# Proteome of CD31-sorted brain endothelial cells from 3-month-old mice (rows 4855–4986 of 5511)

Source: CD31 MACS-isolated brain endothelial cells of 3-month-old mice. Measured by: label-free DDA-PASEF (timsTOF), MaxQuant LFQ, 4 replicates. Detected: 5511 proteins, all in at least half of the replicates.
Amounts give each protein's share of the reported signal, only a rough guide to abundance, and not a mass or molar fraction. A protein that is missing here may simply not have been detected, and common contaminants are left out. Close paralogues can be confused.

Bptf (Bromodomain PHD finger transcription factor): 11 ppm; Syne3 (Nesprin-3): 11 ppm; Ttc9c (Tetratricopeptide repeat protein 9C): 11 ppm; Serpine2 (Glia-derived nexin): 11 ppm; Wdr81 (WD repeat-containing protein 81): 11 ppm; Apaf1 (Apoptotic protease-activating factor 1): 11 ppm; Atp8a2 (Phospholipid-transporting ATPase IB): 11 ppm, found in 3 of 4; Fgfr1op2 (FGFR1 oncogene partner 2 homolog): 11 ppm; Rabgap1l (Rab GTPase-activating protein 1-like): 11 ppm; C4b (Complement C4-B): 11 ppm; Pank2 (Pantothenate kinase 2, mitochondrial): 11 ppm, found in 3 of 4; Golph3l (Golgi phosphoprotein 3-like): 11 ppm; Brd2 (Bromodomain-containing protein 2): 11 ppm.
Ift20 (Intraflagellar transport protein 20 homolog): 11 ppm; Ntm (Neurotrimin): 11 ppm, found in 3 of 4; Dmwd (Dystrophia myotonica WD repeat-containing protein): 11 ppm; Mdn1 (Midasin): 11 ppm, found in 3 of 4; Phkg2 (Phosphorylase b kinase gamma catalytic chain, liver/testis isoform): 11 ppm, found in 3 of 4; Tax1bp1 (Tax1-binding protein 1 homolog): 11 ppm; Arhgef11 (Rho guanine nucleotide exchange factor 11): 11 ppm; Rrp12 (RRP12-like protein): 11 ppm; Zyg11b (Protein zyg-11 homolog B): 11 ppm; Dnajc24 (DnaJ homolog subfamily C member 24): 11 ppm; Panx2 (Pannexin-2): 11 ppm, found in 2 of 4; Tmf1 (TATA element modulatory factor): 11 ppm; Zmym4 (Zinc finger MYM-type protein 4): 11 ppm.
D3Ertd751e (UPF0462 protein C4orf33 homolog): 11 ppm, found in 3 of 4; Ercc4 (DNA repair endonuclease XPF): 11 ppm; Ipo8 (Importin-8): 11 ppm; Parg (Poly(ADP-ribose) glycohydrolase): 11 ppm, found in 3 of 4; Nid2 (Nidogen-2): 11 ppm; Slc32a1 (Vesicular inhibitory amino acid transporter): 11 ppm, found in 3 of 4; Wdr91 (WD repeat-containing protein 91): 11 ppm; Nod1 (Nucleotide-binding oligomerization domain-containing protein 1): 11 ppm; Eif4e2 (Eukaryotic translation initiation factor 4E type 2): 11 ppm, found in 2 of 4; Rab3ip (Rab-3A-interacting protein): 11 ppm, found in 3 of 4; Uprt (Uracil phosphoribosyltransferase homolog): 11 ppm, found in 3 of 4; Nt5m (5'(3')-deoxyribonucleotidase, mitochondrial): 11 ppm; Fabp7 (Fatty acid-binding protein, brain): 11 ppm, found in 3 of 4.
Npm3 (Nucleoplasmin-3): 11 ppm; Atg9a (Autophagy-related protein 9A): 11 ppm; Mrpl3 (Large ribosomal subunit protein uL3m): 11 ppm; Sult1c2 (Sulfotransferase 1C2): 11 ppm, found in 2 of 4; Slc35b1 (Solute carrier family 35 member B1): 11 ppm, found in 2 of 4; Kdelr1 (ER lumen protein-retaining receptor 1): 11 ppm, found in 2 of 4; Ferry3 (FERRY endosomal RAB5 effector complex subunit 3): 10 ppm; Dnajc1 (DnaJ homolog subfamily C member 1): 10 ppm; Hmbs (Porphobilinogen deaminase): 10 ppm; Kif1c (Kinesin-like protein KIF1C): 10 ppm, found in 3 of 4; Tigar (Fructose-2,6-bisphosphatase TIGAR): 10 ppm, found in 2 of 4; Armh3 (Armadillo-like helical domain-containing protein 3): 10 ppm; Pex5l (PEX5-related protein): 10 ppm.
Mthfs (5-formyltetrahydrofolate cyclo-ligase): 10 ppm, found in 3 of 4; Psmg1 (Proteasome assembly chaperone 1): 10 ppm; Robo2 (Roundabout homolog 2): 10 ppm, found in 2 of 4; Ppat (Amidophosphoribosyltransferase): 10 ppm; Tspan2 (Tetraspanin-2): 10 ppm, found in 2 of 4; Ints8 (Integrator complex subunit 8): 10 ppm; Tnrc6b (Trinucleotide repeat-containing gene 6B protein): 10 ppm; Rogdi (Protein rogdi homolog): 10 ppm; Cdc37l1 (Hsp90 co-chaperone Cdc37-like 1): 10 ppm; Ankrd28 (Serine/threonine-protein phosphatase 6 regulatory ankyrin repeat subunit A): 10 ppm; Ubap1 (Ubiquitin-associated protein 1): 10 ppm; Stn1 (CST complex subunit STN1): 10 ppm; Tatdn1 (Deoxyribonuclease TATDN1): 10 ppm.
Far1 (Fatty acyl-CoA reductase 1): 10 ppm; Wdr47 (WD repeat-containing protein 47): 10 ppm; Adgra2 (Adhesion G protein-coupled receptor A2): 10 ppm, found in 2 of 4; Ube2q1 (Ubiquitin-conjugating enzyme E2 Q1): 10 ppm; Ankib1 (Ankyrin repeat and IBR domain-containing protein 1): 10 ppm; Pes1 (Pescadillo homolog): 10 ppm, found in 2 of 4; Ubr7 (Putative E3 ubiquitin-protein ligase UBR7): 10 ppm, found in 3 of 4; Scoc (Short coiled-coil protein): 10 ppm, found in 2 of 4; Nacc2 (Nucleus accumbens-associated protein 2): 10 ppm; Gpat4 (Glycerol-3-phosphate acyltransferase 4): 10 ppm, found in 3 of 4; Pfkfb2 (6-phosphofructo-2-kinase/fructose-2,6-bisphosphatase 2): 9.9 ppm, found in 3 of 4; Prkcg (Protein kinase C gamma type): 9.9 ppm; Aifm2 (Ferroptosis suppressor protein 1): 9.9 ppm, found in 3 of 4.
Med28 (Mediator of RNA polymerase II transcription subunit 28): 9.9 ppm, found in 3 of 4; B4gat1 (Beta-1,4-glucuronyltransferase 1): 9.9 ppm, found in 2 of 4; Ehmt2 (Histone-lysine N-methyltransferase EHMT2): 9.8 ppm; Cnst (Consortin): 9.8 ppm; Kcnc1 (Voltage-gated potassium channel KCNC1): 9.8 ppm; Evl (Ena/VASP-like protein): 9.8 ppm; Tsc22d3 (TSC22 domain family protein 3): 9.8 ppm, found in 3 of 4; Hlcs (Biotin--protein ligase): 9.8 ppm; Nmnat1 (Nicotinamide/nicotinic acid mononucleotide adenylyltransferase 1): 9.8 ppm, found in 3 of 4; Cfap52 (Cilia- and flagella-associated protein 52): 9.8 ppm, found in 3 of 4; Arhgef5 (Rho guanine nucleotide exchange factor 5): 9.8 ppm; Sos1 (Son of sevenless homolog 1): 9.8 ppm, found in 3 of 4; Cpt1c (Palmitoyl thioesterase CPT1C): 9.7 ppm.
Arfip2 (Arfaptin-2): 9.7 ppm; Ngef (Ephexin-1): 9.7 ppm; Ahdc1 (Transcription factor Gibbin): 9.7 ppm, found in 2 of 4; Rcn3 (Reticulocalbin-3): 9.7 ppm, found in 2 of 4; Dsp (Desmoplakin): 9.7 ppm; Cpne5 (Copine-5): 9.7 ppm, found in 3 of 4; Dennd1a (DENN domain-containing protein 1A): 9.7 ppm; Rgs6 (Regulator of G-protein signaling 6): 9.7 ppm, found in 3 of 4; Lama2 (Laminin subunit alpha-2): 9.7 ppm; Sike1 (Suppressor of IKBKE 1): 9.6 ppm, found in 3 of 4; Sirt3 (NAD-dependent protein deacetylase sirtuin-3): 9.6 ppm, found in 3 of 4; Fhip1b (FHF complex subunit HOOK-interacting protein 1B): 9.6 ppm; Ptprk (Receptor-type tyrosine-protein phosphatase kappa): 9.6 ppm.
Frmd5 (FERM domain-containing protein 5): 9.6 ppm; Ntaq1 (Protein N-terminal glutamine amidohydrolase): 9.5 ppm, found in 2 of 4; Akt3 (RAC-gamma serine/threonine-protein kinase): 9.5 ppm; Tbce (Tubulin-specific chaperone E): 9.5 ppm, found in 3 of 4; Kndc1 (Kinase non-catalytic C-lobe domain-containing protein 1): 9.5 ppm, found in 3 of 4; Gabbr1 (Gamma-aminobutyric acid type B receptor subunit 1): 9.5 ppm; Hdac11 (Histone deacetylase 11): 9.5 ppm, found in 3 of 4; Mtfp1 (Mitochondrial fission process protein 1): 9.4 ppm; Fhl5 (Four and a half LIM domains protein 5): 9.4 ppm, found in 3 of 4; Rmnd5a (E3 ubiquitin-protein ligase RMND5A): 9.3 ppm; Custos (Protein CUSTOS): 9.3 ppm, found in 2 of 4; Gga2 (ADP-ribosylation factor-binding protein GGA2): 9.3 ppm, found in 3 of 4; Smad1/Smad5 (Mothers against decapentaplegic homolog 1): 9.3 ppm, found in 2 of 4.
Wtip (Wilms tumor protein 1-interacting protein): 9.3 ppm, found in 3 of 4; Katnal1 (Katanin p60 ATPase-containing subunit A-like 1): 9.2 ppm; Znf330 (Zinc finger protein 330): 9.2 ppm; Ces1d (Carboxylesterase 1D): 9.2 ppm; Rcan1 (Calcipressin-1): 9.2 ppm, found in 3 of 4; Cntfr (Ciliary neurotrophic factor receptor subunit alpha): 9.2 ppm, found in 3 of 4; Zfyve1 (Zinc finger FYVE domain-containing protein 1): 9.2 ppm; Snx7 (Sorting nexin-7): 9.2 ppm; Dynlrb2 (Dynein light chain roadblock-type 2): 9.2 ppm, found in 2 of 4; Phyhipl (Phytanoyl-CoA hydroxylase-interacting protein-like): 9.2 ppm; Araf (Serine/threonine-protein kinase A-Raf): 9.2 ppm, found in 3 of 4; Txnip (Thioredoxin-interacting protein): 9.2 ppm, found in 2 of 4; Unc5b (Netrin receptor UNC5B): 9.1 ppm, found in 2 of 4.
Btaf1 (B-TFIID TATA-box binding protein associated factor 1): 9.1 ppm; Scg3 (Secretogranin-3): 9.1 ppm, found in 3 of 4.